NAD(P)-binding Rossmann-fold superfamily protein (At2g02400), Arabidopsis thaliana [AT2G02400]

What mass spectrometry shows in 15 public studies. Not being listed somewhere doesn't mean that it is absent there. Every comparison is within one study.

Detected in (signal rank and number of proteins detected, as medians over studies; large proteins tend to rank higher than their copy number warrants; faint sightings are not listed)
cell suspension culture  no. 1800 of 4800 (1 study)
cultured cells  no. 2400 of 4700 (2 studies, 1100 to 3800)
shoot  no. 2200 of 3700 (1 study)
root  no. 3300 of 7600 (3 studies, 3000 to 4200)
leaf  no. 2400 of 3700 (1 study)
seed  no. 4200 of 7800 (1 study)
whole plant  no. 4600 of 8500 (2 studies, 2900 to 6300)
seedling  no. 4000 of 6100 (3 studies, 2400 to 4600)

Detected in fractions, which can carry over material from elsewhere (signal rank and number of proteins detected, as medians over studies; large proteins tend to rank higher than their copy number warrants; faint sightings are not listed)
cell suspension culture, soluble fraction  no. 270 of 6000 (1 study)
seed, polysomes  no. 750 of 6400 (1 study)
seed, monosomes  no. 1300 of 5900 (1 study)

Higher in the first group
Cvi-0 vs Col-0, imbibed seeds, monosomal fraction, in seeds of Arabidopsis thaliana accession Cvi-0 vs seeds of Arabidopsis thaliana accession Col-0: 3-fold (n=3)
Cvi-0 vs Col-0, imbibed seeds, polysomal fraction, in seeds of Arabidopsis thaliana accession Cvi-0 vs seeds of Arabidopsis thaliana accession Col-0: 4.1-fold (n=3)
light-grown vs dark-grown, in Arabidopsis thaliana cell suspension cultures: 3.4-fold (n=4)
nitrogen starvation vs control with nitrogen, in atg7 knockout, in Arabidopsis thaliana plants: 82-fold (n=4)
nitrogen starvation vs control with nitrogen, in atg8 nine-gene mutant, in Arabidopsis thaliana plants: 2.1-fold (n=4)

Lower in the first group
gnat7 knockout vs wild type, in rosette leaves of 7-week-old Arabidopsis thaliana Col-0 plants grown in short days: 1.9-fold (n=4)
nitrogen starvation vs control with nitrogen, in atg5 knockout, in Arabidopsis thaliana plants: 2.2-fold (n=4)